Very long-chain specific acyl-CoA dehydrogenase, mitochondrial (ACADVL), Macaca mulatta [F7D0Y3]

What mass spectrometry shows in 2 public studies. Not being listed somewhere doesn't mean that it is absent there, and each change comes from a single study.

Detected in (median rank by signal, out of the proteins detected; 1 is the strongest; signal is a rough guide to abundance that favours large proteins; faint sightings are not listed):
- adrenal gland: rank 110 of 7100 (1 study)
- heart: rank 84 of 3300 (1 study)
- thymus: rank 190 of 6800 (1 study)
- kidney: rank 240 of 5900 (1 study)
- liver: rank 220 of 4900 (1 study)
- duodenum: rank 370 of 5900 (1 study)
- skeletal muscle: rank 230 of 2000 (1 study)
- pituitary gland: rank 460 of 7200 (1 study)
- thyroid gland: rank 390 of 5000 (1 study)
- skin of back: rank 520 of 5300 (1 study)
- facial skin: rank 440 of 3400 (1 study)
- stomach: rank 680 of 6600 (1 study)
- cecum: rank 690 of 6500 (1 study)
- fallopian tube: rank 690 of 6400 (1 study)
- lung: rank 800 of 6200 (1 study)
- ileocecum: rank 760 of 5300 (1 study)
- carotid artery: rank 730 of 4500 (1 study)
- spleen: rank 980 of 6400 (1 study)
- pancreas: rank 900 of 5300 (1 study)
- uterus: rank 870 of 4800 (1 study)
- hypothalamus: rank 1000 of 6100 (1 study)
- hippocampus: rank 1000 of 5800 (1 study)
- aortic arch: rank 1100 of 4800 (1 study)
- ovary: rank 1100 of 4400 (1 study)
- dorsolateral prefrontal cortex: rank 620 of 1100 (1 study)
- femoral artery: rank 1100 of 3500 (1 study)
- frontal pole: rank 1500 of 6000 (1 study)
- entorhinal cortex: rank 700 of 1300 (1 study)
- supramarginal gyrus: rank 1600 of 6200 (1 study)
- superior temporal gyrus: rank 1600 of 6000 (1 study)
- primary visual cortex: rank 820 of 1200 (1 study)
- femoral vein: rank 1400 of 3300 (1 study)